# RPL5, Large ribosomal subunit protein uL18, Equus caballus

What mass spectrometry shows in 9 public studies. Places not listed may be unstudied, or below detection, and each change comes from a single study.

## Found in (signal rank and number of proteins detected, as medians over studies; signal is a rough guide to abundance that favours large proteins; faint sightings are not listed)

• articular cartilage  rank 280 of 3000 (1 study)
• yolk sac fluid  rank 160 of 660 (1 study)
• myofibroblasts  rank 390 of 3200 (1 study)
• endometrium  rank 420 of 2000 (1 study)
• right ventricle  rank 630 of 4600 (1 study)
• dental pulp  rank 380 of 880 (1 study)
• superficial digital flexor tendon  rank 1000 of 4600 (1 study)
• right atrium  rank 1000 of 3900 (2 studies, 660 to 1400)
• common digital extensor tendon  rank 1100 of 3800 (1 study)
• left ventricle  rank 1100 of 3600 (2 studies, 700 to 1500)
• deep digital flexor tendon  rank 1300 of 3900 (1 study)
• left atrium  rank 1200 of 3100 (3 studies, 630 to 1300)